## SUPT6H (Transcription elongation factor spt6) in Sus scrofa

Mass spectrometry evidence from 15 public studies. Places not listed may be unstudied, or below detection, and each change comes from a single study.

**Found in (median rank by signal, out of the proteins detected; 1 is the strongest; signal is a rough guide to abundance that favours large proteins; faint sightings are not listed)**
peripheral blood mononuclear cells; #900 of 2800 (1 study)
granulosa cells; #1100 of 3700 (2 studies, 840 to 1400)
endometrium; #1300 of 5100 (1 study)
pancreas; #2100 of 6500 (2 studies, 720 to 3600)
pituitary gland; #2200 of 6400 (1 study)
ileum; #1700 of 3300 (1 study)
jejunum; #2000 of 3500 (1 study)
liver; #2700 of 5600 (1 study)
lung lower lobe; #2000 of 3200 (1 study)
lung; #2900 of 6100 (1 study)
anterior pituitary cells; #3000 of 6400 (1 study)
cecum; #2400 of 3500 (1 study)
right ventricle; #2900 of 5000 (1 study)
left atrium; #3000 of 5200 (1 study)
right atrium; #3000 of 5200 (1 study)
pancreatic ductal organoids; #3900 of 8300 (1 study)
left ventricle; #3100 of 5000 (1 study)
lung; #3100 of 4600 (1 study)